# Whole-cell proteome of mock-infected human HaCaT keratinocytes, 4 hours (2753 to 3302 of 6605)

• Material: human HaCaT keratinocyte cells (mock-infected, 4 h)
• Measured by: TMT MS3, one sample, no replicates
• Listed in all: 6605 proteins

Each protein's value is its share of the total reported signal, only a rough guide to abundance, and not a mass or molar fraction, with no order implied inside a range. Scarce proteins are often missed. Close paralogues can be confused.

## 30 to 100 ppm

| gene | name |
| --- | --- |
| AACS | Acetoacetyl-CoA synthetase |
| ABCC1 | Multidrug resistance-associated protein 1 |
| ABCC5 | ATP-binding cassette sub-family C member 5 |
| ABHD16A | Phosphatidylserine lipase ABHD16A |
| ABR | Active breakpoint cluster region-related protein |
| ACAA1 | 3-ketoacyl-CoA thiolase, peroxisomal |
| ACAP3 | Arf-GAP with coiled-coil, ANK repeat and PH domain-containing protein 3 |
| ACTR10 | Actin-related protein 10 |
| ACTR1A | Alpha-centractin |
| AIDA | Axin interactor, dorsalization-associated protein |
| AJUBA | LIM domain-containing protein ajuba |
| AKT1 | RAC-alpha serine/threonine-protein kinase |
| ALDH6A1 | Methylmalonate-semialdehyde/malonate-semialdehyde dehydrogenase [acylating], mitochondrial |
| ALKBH8 | tRNA (carboxymethyluridine(34)-5-O)-methyltransferase ALKBH8 |
| ALMS1 | Centrosome-associated protein ALMS1 |
| AMD1 | S-adenosylmethionine decarboxylase proenzyme |
| ANAPC16 | Anaphase-promoting complex subunit 16 |
| ANK3 | Ankyrin-3 |
| ANKIB1 | Ankyrin repeat and IBR domain-containing protein 1 |
| ANKRD26 | Ankyrin repeat domain-containing protein 26 |
| AP3B2 | AP-3 complex subunit beta-2 |
| AP3M1 | AP-3 complex subunit mu-1 |
| APC | Adenomatous polyposis coli protein |
| APIP | Methylthioribulose-1-phosphate dehydratase |
| APOL2 | Apolipoprotein L2 |
| APP | Amyloid-beta precursor protein |
| ARFGAP1 | ADP-ribosylation factor GTPase-activating protein 1 |
| ARFIP2 | Arfaptin-2 |
| ARHGEF18 | Rho guanine nucleotide exchange factor 18 |
| ARHGEF26 | Rho guanine nucleotide exchange factor 26 |
| ARID4A | AT-rich interactive domain-containing protein 4A |
| ARL1 | ADP-ribosylation factor-like protein 1 |
| ARMC8 | Armadillo repeat-containing protein 8 |
| ARMC9 | LisH domain-containing protein ARMC9 |
| ARPC4 | Actin-related protein 2/3 complex subunit 4 |
| ASAP1 | Arf-GAP with SH3 domain, ANK repeat and PH domain-containing protein 1 |
| ASPSCR1 | Tether containing UBX domain for GLUT4 |
| ATAD2B | ATPase family AAA domain-containing protein 2B |
| ATG16L1 | Autophagy-related protein 16-1 |
| ATG2B | Autophagy-related protein 2 homolog B |
| ATP1B1 | Sodium/potassium-transporting ATPase subunit beta-1 |
| ATP5IF1 | ATPase inhibitor, mitochondrial |
| ATP5MG | ATP synthase F(0) complex subunit g, mitochondrial |
| AURKA | Aurora kinase A |
| BACC1 | BPTF-associated chromatin complex component 1 |
| BAG2 | BAG family molecular chaperone regulator 2 |
| BAG4 | BAG family molecular chaperone regulator 4 |
| BAHD1 | Bromo adjacent homology domain-containing 1 protein |
| BBX | HMG box transcription factor BBX |
| BCAP29 | B-cell receptor-associated protein 29 |
| BCAR3 | Breast cancer anti-estrogen resistance protein 3 |
| BCL9L | B-cell CLL/lymphoma 9-like protein |
| BIN3 | Bridging integrator 3 |
| BIRC2 | Baculoviral IAP repeat-containing protein 2 |
| BOLA2 | BolA-like protein 2 |
| BRD2 | Bromodomain-containing protein 2 |
| BRPF1 | Peregrin |
| C11orf54 | Ester hydrolase C11orf54 |
| C17orf75 | Protein Njmu-R1 |
| C2CD5 | C2 domain-containing protein 5 |
| C2orf49 | Ashwin |
| CACTIN | Splicing factor Cactin |
| CALCOCO1 | Calcium-binding and coiled-coil domain-containing protein 1 |
| CARD10 | Caspase recruitment domain-containing protein 10 |
| CARS2 | Probable cysteine--tRNA ligase, mitochondrial |
| CASP3 | Caspase-3 |
| CCDC9B | Coiled-coil domain-containing protein 9B |
| CD276 | CD276 antigen |
| CDA | Cytidine deaminase |
| CDC16 | Cell division cycle protein 16 homolog |
| CDH2 | Cadherin-2 |
| CDK6 | Cyclin-dependent kinase 6 |
| CENPB | Major centromere autoantigen B |
| CEP131 | Centrosomal protein of 131 kDa |
| CETN2 | Centrin-2 |
| CHD1L | Chromodomain-helicase-DNA-binding protein 1-like |
| CHD7 | Chromodomain-helicase-DNA-binding protein 7 |
| CHEK2 | Serine/threonine-protein kinase Chk2 |
| CHMP4C | Charged multivesicular body protein 4c |
| CHMP5 | Charged multivesicular body protein 5 |
| CHMP7 | Charged multivesicular body protein 7 |
| CISD1 | CDGSH iron-sulfur domain-containing protein 1 |
| CMSS1 | Protein CMSS1 |
| CMTR2 | Cap-specific mRNA (nucleoside-2'-O-)-methyltransferase 2 |
| CNOT10 | CCR4-NOT transcription complex subunit 10 |
| CNOT3 | CCR4-NOT transcription complex subunit 3 |
| CNPY2 | Protein canopy homolog 2 |
| COASY | Bifunctional coenzyme A synthase |
| COPE | Coatomer subunit epsilon |
| COPS8 | COP9 signalosome complex subunit 8 |
| COX5B | Cytochrome c oxidase subunit 5B, mitochondrial |
| COX7A2 | Cytochrome c oxidase subunit 7A2, mitochondrial |
| CPD | Carboxypeptidase D |
| CPSF4 | Cleavage and polyadenylation specificity factor subunit 4 |
| CSPG4 | Chondroitin sulfate proteoglycan 4 |
| CSTF2 | Cleavage stimulation factor subunit 2 |
| CTSA | Lysosomal protective protein |
| CTSV | Cathepsin L2 |
| CWC15 | Spliceosome-associated protein CWC15 homolog |
| CWC27 | Spliceosome-associated protein CWC27 homolog |
| CYB5R1 | NADH-cytochrome b5 reductase 1 |
| CYC1 | Cytochrome c1, heme protein, mitochondrial |
| DAZAP1 | DAZ-associated protein 1 |
| DDRGK1 | DDRGK domain-containing protein 1 |
| DDX10 | Probable ATP-dependent RNA helicase DDX10 |
| DDX28 | Probable ATP-dependent RNA helicase DDX28 |
| DDX39A | ATP-dependent RNA helicase DDX39A |
| DDX55 | ATP-dependent RNA helicase DDX55 |
| DGKA | Diacylglycerol kinase alpha |
| DGKH | Diacylglycerol kinase eta |
| DHRS1 | Dehydrogenase/reductase SDR family member 1 |
| DHX33 | ATP-dependent RNA helicase DHX33 |
| DIMT1 | Dimethyladenosine transferase |
| DMAP1 | DNA methyltransferase 1-associated protein 1 |
| DNAJC21 | DnaJ homolog subfamily C member 21 |
| DNPEP | Aspartyl aminopeptidase |
| DOT1L | Histone-lysine N-methyltransferase, H3 lysine-79 specific |
| DPF2 | Zinc finger protein ubi-d4 |
| DPP9 | Dipeptidyl peptidase 9 |
| DSN1 | Kinetochore-associated protein DSN1 homolog |
| DYSF | Dysferlin |
| ECHDC1 | Ethylmalonyl-CoA decarboxylase |
| EED | Polycomb protein EED |
| EEFSEC | Selenocysteine-specific elongation factor |
| EHHADH | Peroxisomal bifunctional enzyme |
| EHMT2 | Histone-lysine N-methyltransferase EHMT2 |
| EIF1AX | Eukaryotic translation initiation factor 1A, X-chromosomal |
| EIF2AK4 | eIF-2-alpha kinase GCN2 |
| EIF2B2 | Translation initiation factor eIF2B subunit beta |
| EIF4ENIF1 | Eukaryotic translation initiation factor 4E transporter |
| ELMO2 | Engulfment and cell motility protein 2 |
| ELOB | Elongin-B |
| ELOC | Elongin-C |
| ELP2 | Elongator complex protein 2 |
| EMC8 | ER membrane protein complex subunit 8 |
| ENO3 | Beta-enolase |
| EPB41 | Protein 4.1 |
| EPB41L3 | Band 4.1-like protein 3 |
| EPHB2 | Ephrin type-B receptor 2 |
| EPS8L1 | Epidermal growth factor receptor kinase substrate 8-like protein 1 |
| ERAL1 | GTPase Era, mitochondrial |
| ETFDH | Electron transfer flavoprotein-ubiquinone oxidoreductase, mitochondrial |
| EXD2 | Exonuclease 3'-5' domain-containing protein 2 |
| EXOC3 | Exocyst complex component 3 |
| EXOSC2 | Exosome complex component RRP4 |
| EXOSC9 | Exosome complex component RRP45 |
| FABP5 | Fatty acid-binding protein 5 |
| FAF2 | FAS-associated factor 2 |
| FAM76B | Protein FAM76B |
| FAR1 | Fatty acyl-CoA reductase 1 |
| FARP2 | FERM, ARHGEF and pleckstrin domain-containing protein 2 |
| FKBP1A | Peptidyl-prolyl cis-trans isomerase FKBP1A |
| FMNL2 | Formin-like protein 2 |
| FNBP1 | Formin-binding protein 1 |
| FNDC3A | Fibronectin type-III domain-containing protein 3A |
| FRRS1 | Ferric-chelate reductase 1 |
| FRYL | Protein furry homolog-like |
| GADD45GIP1 | Large ribosomal subunit protein mL64 |
| GALK1 | Galactokinase |
| GCC1 | GRIP and coiled-coil domain-containing protein 1 |
| GCFC2 | Intron Large complex component GCFC2 |
| GEMIN4 | Gem-associated protein 4 |
| GINS1 | DNA replication complex GINS protein PSF1 |
| GINS3 | DNA replication complex GINS protein PSF3 |
| GJB3 | Gap junction beta-3 protein |
| GLA | Alpha-galactosidase A |
| GLB1 | Beta-galactosidase |
| GMPPB | Mannose-1-phosphate guanylyltransferase catalytic subunit beta |
| GNA11 | Guanine nucleotide-binding protein subunit alpha-11 |
| GNA12 | Guanine nucleotide-binding protein subunit alpha-12 |
| GNAQ | Guanine nucleotide-binding protein G(q) subunit alpha |
| GNAS | Guanine nucleotide-binding protein G(s) subunit alpha isoforms short |
| GNB2 | Guanine nucleotide-binding protein G(I)/G(S)/G(T) subunit beta-2 |
| GPAT3 | Glycerol-3-phosphate acyltransferase 3 |
| GPRIN1 | G protein-regulated inducer of neurite outgrowth 1 |
| GPSM2 | G-protein-signaling modulator 2 |
| GPX2 | Glutathione peroxidase 2 |
| GSDME | Gasdermin-E |
| GTF3C2 | General transcription factor 3C polypeptide 2 |
| GTPBP1 | GTP-binding protein 1 |
| GUK1 | Guanylate kinase |
| HAUS6 | HAUS augmin-like complex subunit 6 |
| HELZ | Probable helicase with zinc finger domain |
| HMGCL | Hydroxymethylglutaryl-CoA lyase, mitochondrial |
| HOOK3 | Protein Hook homolog 3 |
| HRAS | GTPase HRas |
| ICE2 | Little elongation complex subunit 2 |
| IDH3G | Isocitrate dehydrogenase [NAD] subunit gamma, mitochondrial |
| IFI35 | Interferon-induced 35 kDa protein |
| IFIH1 | Interferon-induced helicase C domain-containing protein 1 |
| IFT27 | Intraflagellar transport protein 27 homolog |
| IFT74 | Intraflagellar transport protein 74 homolog |
| IFT81 | Intraflagellar transport protein 81 homolog |
| ILVBL | 2-hydroxyacyl-CoA lyase 2 |
| INTS12 | Integrator complex subunit 12 |
| INTS4 | Integrator complex subunit 4 |
| IPO8 | Importin-8 |
| IRF2BP1 | Interferon regulatory factor 2-binding protein 1 |
| IRF2BPL | Probable E3 ubiquitin-protein ligase IRF2BPL |
| ISCU | Iron-sulfur cluster assembly enzyme ISCU |
| ISY1 | Pre-mRNA-splicing factor ISY1 homolog |
| ISYNA1 | Inositol-3-phosphate synthase 1 |
| ITPR2 | Inositol 1,4,5-trisphosphate-gated calcium channel ITPR2 |
| ITSN1 | Intersectin-1 |
| JAG1 | Protein jagged-1 |
| KGD4 | Alpha-ketoglutarate dehydrogenase component 4 |
| KIDINS220 | Kinase D-interacting substrate of 220 kDa |
| KIF13A | Kinesin-like protein KIF13A |
| KIF1C | Kinesin-like protein KIF1C |
| KIF3A | Kinesin-like protein KIF3A |
| KYAT3 | Kynurenine--oxoglutarate transaminase 3 |
| LAMB1 | Laminin subunit beta-1 |
| LAMP1 | Lysosome-associated membrane glycoprotein 1 |
| LGALS3BP | Galectin-3-binding protein |
| LGALS8 | Galectin-8 |
| LIMS1 | LIM and senescent cell antigen-like-containing domain protein 1 |
| LLGL1 | Lethal(2) giant larvae protein homolog 1 |
| LLPH | Protein LLP homolog |
| LMAN2 | Vesicular integral-membrane protein VIP36 |
| LNPEP | Leucyl-cystinyl aminopeptidase |
| LONP2 | Lon protease homolog 2, peroxisomal |
| LPIN3 | Phosphatidate phosphatase LPIN3 |
| LRCH3 | DISP complex protein LRCH3 |
| LRRC8C | Volume-regulated anion channel subunit LRRC8C |
| LSM2 | U6 snRNA-associated Sm-like protein LSm2 |
| LSM7 | U6 snRNA-associated Sm-like protein LSm7 |
| LSR | Lipolysis-stimulated lipoprotein receptor |
| LTO1 | Protein LTO1 homolog |
| LYN | Tyrosine-protein kinase Lyn |
| LYPLA2 | Acyl-protein thioesterase 2 |
| LZIC | Protein LZIC |
| MACO1 | Macoilin |
| MADD | MAP kinase-activating death domain protein |
| MAP2K4 | Dual specificity mitogen-activated protein kinase kinase 4 |
| MAP4K5 | Mitogen-activated protein kinase kinase kinase kinase 5 |
| MAPKAPK2 | MAP kinase-activated protein kinase 2 |
| MBNL2 | Muscleblind-like protein 2 |
| MBOAT7 | Membrane-bound acylglycerophosphatidylinositol O-acyltransferase MBOAT7 |
| MBP | Myelin basic protein |
| MECP2 | Methyl-CpG-binding protein 2 |
| MED1 | Mediator of RNA polymerase II transcription subunit 1 |
| MED13 | Mediator of RNA polymerase II transcription subunit 13 |
| MED24 | Mediator of RNA polymerase II transcription subunit 24 |
| MED27 | Mediator of RNA polymerase II transcription subunit 27 |
| MEPCE | 7SK snRNA methylphosphate capping enzyme |
| MGMT | Methylated-DNA--protein-cysteine methyltransferase |
| MICU2 | Calcium uptake protein 2, mitochondrial |
| MMS19 | MMS19 nucleotide excision repair protein homolog |
| MMUT | Methylmalonyl-CoA mutase, mitochondrial |
| MOB1B | MOB kinase activator 1B |
| MON2 | Protein MON2 homolog |
| MRM1 | rRNA methyltransferase 1, mitochondrial |
| MRPL10 | Large ribosomal subunit protein uL10m |
| MRPL12 | Large ribosomal subunit protein bL12m |
| MRPL21 | Large ribosomal subunit protein bL21m |
| MRPL30 | Large ribosomal subunit protein uL30m |
| MRPL33 | Large ribosomal subunit protein bL33m |
| MRPL37 | Large ribosomal subunit protein mL37 |
| MRPL4 | Large ribosomal subunit protein uL4m |
| MRPL53 | Large ribosomal subunit protein mL53 |
| MRPL9 | Large ribosomal subunit protein bL9m |
| MRPS17 | Small ribosomal subunit protein uS17m |
| MRPS18B | Small ribosomal subunit protein mS40 |
| MRPS25 | Small ribosomal subunit protein mS25 |
| MRPS27 | Small ribosomal subunit protein mS27 |
| MSRA | Mitochondrial peptide methionine sulfoxide reductase |
| MT1L | Metallothionein-1L |
| MTCH2 | Mitochondrial carrier homolog 2 |
| MTG1 | Mitochondrial ribosome-associated GTPase 1 |
| MTHFS | 5-formyltetrahydrofolate cyclo-ligase |
| MTMR12 | Myotubularin-related protein 12 |
| MTO1 | 5-taurinomethyluridine-[tRNA] synthase subunit MTO1, mitochondrial |
| MTRES1 | Mitochondrial transcription rescue factor 1 |
| MVK | Mevalonate kinase |
| MYCBP | c-Myc-binding protein |
| MYO10 | Unconventional myosin-X |
| MZT2B | Mitotic-spindle organizing protein 2B |
| NAPRT | Nicotinate phosphoribosyltransferase |
| NCBP3 | Nuclear cap-binding protein subunit 3 |
| NCOA4 | Nuclear receptor coactivator 4 |
| NDRG3 | Protein NDRG3 |
| NDUFA2 | NADH dehydrogenase [ubiquinone] 1 alpha subcomplex subunit 2 |
| NDUFA9 | NADH dehydrogenase [ubiquinone] 1 alpha subcomplex subunit 9, mitochondrial |
| NDUFAF1 | Complex I intermediate-associated protein 30, mitochondrial |
| NDUFAF4 | NADH dehydrogenase [ubiquinone] 1 alpha subcomplex assembly factor 4 |
| NDUFB10 | NADH dehydrogenase [ubiquinone] 1 beta subcomplex subunit 10 |
| NDUFS4 | NADH dehydrogenase [ubiquinone] iron-sulfur protein 4, mitochondrial |
| NDUFS7 | NADH dehydrogenase [ubiquinone] iron-sulfur protein 7, mitochondrial |
| NDUFV1 | NADH dehydrogenase [ubiquinone] flavoprotein 1, mitochondrial |
| NECAP2 | Adaptin ear-binding coat-associated protein 2 |
| NEDD4 | E3 ubiquitin-protein ligase NEDD4 |
| NEPRO | Nucleolus and neural progenitor protein |
| NF2 | Merlin |
| NFATC2IP | NFATC2-interacting protein |
| NFRKB | Nuclear factor related to kappa-B-binding protein |
| NFYC | Nuclear transcription factor Y subunit gamma |
| NHP2 | H/ACA ribonucleoprotein complex subunit 2 |
| NIPSNAP2 | Protein NipSnap homolog 2 |
| NMI | N-myc-interactor |
| NMRAL1 | NmrA-like family domain-containing protein 1 |
| NOC4L | Nucleolar complex protein 4 homolog |
| NOP53 | Ribosome biogenesis protein NOP53 |
| NOTCH2 | Neurogenic locus notch homolog protein 2 |
| NPC2 | NPC intracellular cholesterol transporter 2 |
| NPEPL1 | Probable aminopeptidase NPEPL1 |
| NRP2 | Neuropilin-2 |
| NT5E | 5'-nucleotidase |
| NTMT1 | N-terminal Xaa-Pro-Lys N-methyltransferase 1 |
| NUFIP1 | FMR1-interacting protein NUFIP1 |
| OCIAD2 | OCIA domain-containing protein 2 |
| ORC5 | Origin recognition complex subunit 5 |
| OXA1L | Mitochondrial inner membrane protein OXA1L |
| PACS1 | Phosphofurin acidic cluster sorting protein 1 |
| PAFAH1B3 | Platelet-activating factor acetylhydrolase IB subunit alpha1 |
| PAIP1 | Polyadenylate-binding protein-interacting protein 1 |
| PANK1 | Pantothenate kinase 1 |
| PARVA | Alpha-parvin |
| PAXBP1 | PAX3- and PAX7-binding protein 1 |
| PAXX | Protein PAXX |
| PC | Pyruvate carboxylase, mitochondrial |
| PDF | Peptide deformylase, mitochondrial |
| PFDN1 | Prefoldin subunit 1 |
| PHAX | Phosphorylated adapter RNA export protein |
| PHC3 | Polyhomeotic-like protein 3 |
| PHLDA2 | Pleckstrin homology-like domain family A member 2 |
| PIGS | GPI-anchor transamidase component PIGS |
| PKN1 | Serine/threonine-protein kinase N1 |
| PLPBP | Pyridoxal phosphate homeostasis protein |
| PLXNA2 | Plexin-A2 |
| PMS1 | PMS1 protein homolog 1 |
| PNKP | Bifunctional polynucleotide phosphatase/kinase |
| PNO1 | RNA-binding protein PNO1 |
| PNPLA6 | Patatin-like phospholipase domain-containing protein 6 |
| POLA2 | DNA polymerase alpha subunit B |
| POLD3 | DNA polymerase delta subunit 3 |
| POLR2M | DNA-directed RNA polymerase II subunit GRINL1A |
| POLR3A | DNA-directed RNA polymerase III subunit RPC1 |
| POLR3B | DNA-directed RNA polymerase III subunit RPC2 |
| POLR3E | DNA-directed RNA polymerase III subunit RPC5 |
| POLRMT | DNA-directed RNA polymerase, mitochondrial |
| POM121 | Nuclear envelope pore membrane protein POM 121 |
| PPIL3 | Peptidyl-prolyl cis-trans isomerase-like 3 |
| PPIP5K2 | Inositol hexakisphosphate and diphosphoinositol-pentakisphosphate kinase 2 |
| PPM1A | Protein phosphatase 1A |
| PPM1B | Protein phosphatase 1B |
| PPP1CB | Serine/threonine-protein phosphatase PP1-beta catalytic subunit |
| PPP1R21 | Protein phosphatase 1 regulatory subunit 21 |
| PPP2R2A | Serine/threonine-protein phosphatase 2A 55 kDa regulatory subunit B alpha isoform |
| PRIM1 | DNA primase small subunit |
| PRIM2 | DNA primase large subunit |
| PRKAG1 | 5'-AMP-activated protein kinase subunit gamma-1 |
| PRKAR1B | cAMP-dependent protein kinase type I-beta regulatory subunit |
| PRNP | Major prion protein |
| PRPF31 | U4/U6 small nuclear ribonucleoprotein Prp31 |
| PRSS23 | Serine protease 23 |
| PSMB2 | Proteasome subunit beta type-2 |
| PSMD8 | 26S proteasome non-ATPase regulatory subunit 8 |
| PSME4 | Proteasome activator complex subunit 4 |
| PTCD1 | Pentatricopeptide repeat-containing protein 1, mitochondrial |
| PTER | N-acetyltaurine hydrolase |
| QKI | KH domain-containing RNA-binding protein QKI |
| QSOX2 | Sulfhydryl oxidase 2 |
| QTRT1 | Queuine tRNA-ribosyltransferase catalytic subunit 1 |
| RAB21 | Ras-related protein Rab-21 |
| RAB34 | Ras-related protein Rab-34 |
| RAB3D | Ras-related protein Rab-3D |
| RAB9A | Ras-related protein Rab-9A |
| RAD23A | UV excision repair protein RAD23 homolog A |
| RAP2B | Ras-related protein Rap-2b |
| RAPGEF6 | Rap guanine nucleotide exchange factor 6 |
| RASA1 | Ras GTPase-activating protein 1 |
| RAVER1 | Ribonucleoprotein PTB-binding 1 |
| RBM33 | RNA-binding protein 33 |
| RBM5 | RNA-binding protein 5 |
| RBMS2 | RNA-binding motif, single-stranded-interacting protein 2 |
| RCL1 | RNA 3'-terminal phosphate cyclase-like protein |
| RCOR1 | REST corepressor 1 |
| RDH11 | Retinol dehydrogenase 11 |
| RECQL5 | ATP-dependent DNA helicase Q5 |
| RFC3 | Replication factor C subunit 3 |
| RFX7 | DNA-binding protein RFX7 |
| RHOT1 | Mitochondrial Rho GTPase 1 |
| RIDA | 2-iminobutanoate/2-iminopropanoate deaminase |
| RIGI | Antiviral innate immune response receptor RIG-I |
| RINT1 | RAD50-interacting protein 1 |
| RIOK2 | Serine/threonine-protein kinase RIO2 |
| RIOX2 | Ribosomal oxygenase 2 |
| RMC1 | Regulator of MON1-CCZ1 complex |
| RMDN3 | Regulator of microtubule dynamics protein 3 |
| RNASEH2B | Ribonuclease H2 subunit B |
| RPF2 | Ribosome production factor 2 homolog |
| RPL37A | Large ribosomal subunit protein eL43 |
| RPL38 | Large ribosomal subunit protein eL38 |
| RPLP1 | Large ribosomal subunit protein P1 |
| RPS6KA3 | Ribosomal protein S6 kinase alpha-3 |
| RPTOR | Regulatory-associated protein of mTOR |
| RPUSD2 | Pseudouridylate synthase RPUSD2 |
| RRAGC | Ras-related GTP-binding protein C |
| RRAS | Ras-related protein R-Ras |
| RSL24D1 | Probable ribosome biogenesis protein RLP24 |
| RUFY2 | RUN and FYVE domain-containing protein 2 |
| RUNX1 | Runt-related transcription factor 1 |
| S100A13 | Protein S100-A13 |
| SACM1L | Phosphatidylinositol-3-phosphatase SAC1 |
| SASS6 | Spindle assembly abnormal protein 6 homolog |
| SDCCAG8 | Serologically defined colon cancer antigen 8 |
| SDE2 | Splicing regulator SDE2 |
| SDF2L1 | Stromal cell-derived factor 2-like protein 1 |
| SEC24D | Protein transport protein Sec24D |
| SEL1L | Protein sel-1 homolog 1 |
| SEPTIN11 | Septin-11 |
| SETDB1 | Histone-lysine N-methyltransferase SETDB1 |
| SF3B4 | Splicing factor 3B subunit 4 |
| SFSWAP | Splicing factor, suppressor of white-apricot homolog |
| SFXN1 | Sideroflexin-1 |
| SFXN3 | Sideroflexin-3 |
| SH2D4A | SH2 domain-containing protein 4A |
| SH3BGRL | Adapter SH3BGRL |
| SH3PXD2A | SH3 and PX domain-containing protein 2A |
| SHC1 | SHC-transforming protein 1 |
| SIL1 | Nucleotide exchange factor SIL1 |
| SKA3 | Spindle and kinetochore-associated protein 3 |
| SLC25A1 | Tricarboxylate transport protein, mitochondrial |
| SLC27A2 | Long-chain fatty acid transport protein 2 |
| SLC2A1 | Solute carrier family 2, facilitated glucose transporter member 1 |
| SMAD2 | Mothers against decapentaplegic homolog 2 |
| SMAD3 | Mothers against decapentaplegic homolog 3 |
| SMARCD2 | SWI/SNF-related matrix-associated actin-dependent regulator of chromatin subfamily D member 2 |
| SMC6 | Structural maintenance of chromosomes protein 6 |
| SMG8 | Nonsense-mediated mRNA decay factor SMG8 |
| SNRPC | U1 small nuclear ribonucleoprotein C |
| SNX2 | Sorting nexin-2 |
| SNX3 | Sorting nexin-3 |
| SNX8 | Sorting nexin-8 |
| SNX9 | Sorting nexin-9 |
| SOWAHC | Ankyrin repeat domain-containing protein SOWAHC |
| SPAG1 | Sperm-associated antigen 1 |
| SPAG5 | Sperm-associated antigen 5 |
| SPAG7 | Sperm-associated antigen 7 |
| SPATS2 | Spermatogenesis-associated serine-rich protein 2 |
| SPG7 | Mitochondrial inner membrane m-AAA protease component paraplegin |
| SPRR1A | Cornifin-A |
| SPTBN4 | Spectrin beta chain, non-erythrocytic 4 |
| SPTY2D1 | Protein SPT2 homolog |
| SRA1 | Steroid receptor RNA activator 1 |
| SRBD1 | S1 RNA-binding domain-containing protein 1 |
| SRSF6 | Serine/arginine-rich splicing factor 6 |
| SRSF7 | Serine/arginine-rich splicing factor 7 |
| STAM2 | Signal transducing adapter molecule 2 |
| STAMBP | STAM-binding protein |
| STEAP3 | Metalloreductase STEAP3 |
| STRIP1 | Striatin-interacting protein 1 |
| STX17 | Syntaxin-17 |
| STX7 | Syntaxin-7 |
| SUGP2 | SURP and G-patch domain-containing protein 2 |
| SUMO3 | Small ubiquitin-related modifier 3 |
| SURF2 | Surfeit locus protein 2 |
| SYNRG | Synergin gamma |
| SYTL1 | Synaptotagmin-like protein 1 |
| TAB1 | TGF-beta-activated kinase 1 and MAP3K7-binding protein 1 |
| TAF1 | Transcription initiation factor TFIID subunit 1 |
| TAF4 | Transcription initiation factor TFIID subunit 4 |
| TAGLN | Transgelin |
| TAOK1 | Serine/threonine-protein kinase TAO1 |
| TAOK2 | Serine/threonine-protein kinase TAO2 |
| TBL1X | F-box-like/WD repeat-containing protein TBL1X |
| TBL2 | Transducin beta-like protein 2 |
| TCAF1 | TRPM8 channel-associated factor 1 |
| TDRD3 | Tudor domain-containing protein 3 |
| TERF2 | Telomeric repeat-binding factor 2 |
| TEX2 | Testis-expressed protein 2 |
| TFB2M | Dimethyladenosine transferase 2, mitochondrial |
| TFCP2 | Alpha-globin transcription factor CP2 |
| TFDP1 | Transcription factor Dp-1 |
| TGS1 | Trimethylguanosine synthase |
| THADA | tRNA (32-2'-O)-methyltransferase regulator THADA |
| THYN1 | Thymocyte nuclear protein 1 |
| TIMELESS | Protein timeless homolog |
| TIMM13 | Mitochondrial import inner membrane translocase subunit Tim13 |
| TIMM21 | Mitochondrial import inner membrane translocase subunit Tim21 |
| TJAP1 | Tight junction-associated protein 1 |
| TLK1 | Serine/threonine-protein kinase tousled-like 1 |
| TMEM209 | Transmembrane protein 209 |
| TMEM263 | Transmembrane protein 263 |
| TMEM43 | Transmembrane protein 43 |
| TMTC3 | Protein O-mannosyl-transferase TMTC3 |
| TNRC6A | Trinucleotide repeat-containing gene 6A protein |
| TOLLIP | Toll-interacting protein |
| TOM1L1 | TOM1-like protein 1 |
| TOMM22 | Mitochondrial import receptor subunit TOM22 homolog |
| TOP3A | DNA topoisomerase 3-alpha |
| TOP3B | DNA topoisomerase 3-beta-1 |
| TOX4 | TOX high mobility group box family member 4 |
| TP53BP2 | Apoptosis-stimulating of p53 protein 2 |
| TPD52 | Tumor protein D52 |
| TRAPPC12 | Trafficking protein particle complex subunit 12 |
| TRIM47 | E3 ubiquitin-protein ligase TRIM47 |
| TRIOBP | TRIO and F-actin-binding protein |
| TRUB1 | Pseudouridylate synthase TRUB1 |
| TSC2 | Tuberin |
| TTC12 | Tetratricopeptide repeat protein 12 |
| TTC4 | Tetratricopeptide repeat protein 4 |
| TTC9C | Tetratricopeptide repeat protein 9C |
| TTI2 | TELO2-interacting protein 2 |
| TUBG1 | Tubulin gamma-1 chain |
| TUT4 | Terminal uridylyltransferase 4 |
| TXN2 | Thioredoxin, mitochondrial |
| TXNDC17 | Thioredoxin domain-containing protein 17 |
| TXNRD2 | Thioredoxin reductase 2, mitochondrial |
| UBA3 | NEDD8-activating enzyme E1 catalytic subunit |
| UBAC1 | Ubiquitin-associated domain-containing protein 1 |
| UBE2S | Ubiquitin-conjugating enzyme E2 S |
| UBE2T | Ubiquitin-conjugating enzyme E2 T |
| UBE2Z | Ubiquitin-conjugating enzyme E2 Z |
| UBFD1 | Ubiquitin domain-containing protein UBFD1 |
| UBL4A | Ubiquitin-like protein 4A |
| UBQLN1 | Ubiquilin-1 |
| UBR1 | E3 ubiquitin-protein ligase UBR1 |
| UQCRB | Cytochrome b-c1 complex subunit 7 |
| UQCRFS1 | Cytochrome b-c1 complex subunit Rieske, mitochondrial |
| URB2 | Unhealthy ribosome biogenesis protein 2 homolog |
| USP19 | Ubiquitin carboxyl-terminal hydrolase 19 |
| UTP25 | U3 small nucleolar RNA-associated protein 25 homolog |
| VAT1 | Synaptic vesicle membrane protein VAT-1 homolog |
| VEZF1 | Vascular endothelial zinc finger 1 |
| VIPAS39 | Spermatogenesis-defective protein 39 homolog |
| VPS16 | Vacuolar protein sorting-associated protein 16 homolog |
| VPS36 | Vacuolar protein-sorting-associated protein 36 |
| VPS37B | Vacuolar protein sorting-associated protein 37B |
| VRK2 | Serine/threonine-protein kinase VRK2 |
| WASH2P | WAS protein family homolog 2 |
| WASHC2C | WASH complex subunit 2C |
| WBP4 | WW domain-binding protein 4 |
| WDR45 | WD repeat domain phosphoinositide-interacting protein 4 |
| WDR46 | WD repeat-containing protein 46 |
| WDR47 | WD repeat-containing protein 47 |
| WDR5 | WD repeat-containing protein 5 |
| WIPF2 | WAS/WASL-interacting protein family member 2 |
| YEATS2 | YEATS domain-containing protein 2 |
| YES1 | Tyrosine-protein kinase Yes |
| ZFC3H1 | Zinc finger C3H1 domain-containing protein |
| ZGPAT | Zinc finger CCCH-type with G patch domain-containing protein |
| ZMYM2 | Zinc finger MYM-type protein 2 |
| ZNF277 | Zinc finger protein 277 |
| ZNF292 | Zinc finger protein 292 |
| ZNF512 | Zinc finger protein 512 |
| ZNF512B | Zinc finger protein 512B |
| ZNF592 | Zinc finger protein 592 |
| ZWINT | Outer kinetochore KNL1 complex subunit ZWINT |
| ZZEF1 | Zinc finger ZZ-type and EF-hand domain-containing protein 1 |